== CTHT_0015230 Heat shock protein 70-like protein in Chaetomium thermophilum ==

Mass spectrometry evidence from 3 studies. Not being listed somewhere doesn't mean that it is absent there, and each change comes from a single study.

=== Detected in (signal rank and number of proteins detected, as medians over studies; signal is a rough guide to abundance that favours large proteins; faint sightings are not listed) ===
- mycelium [rank 350 of 3700 (1 study)]
- cultured cells [rank 1100 of 5000 (1 study)]

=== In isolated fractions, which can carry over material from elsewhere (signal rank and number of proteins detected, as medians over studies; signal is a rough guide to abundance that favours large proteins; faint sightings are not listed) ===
- cultured cells, high-molecular-weight SEC fractions [rank 460 of 3000 (1 study)]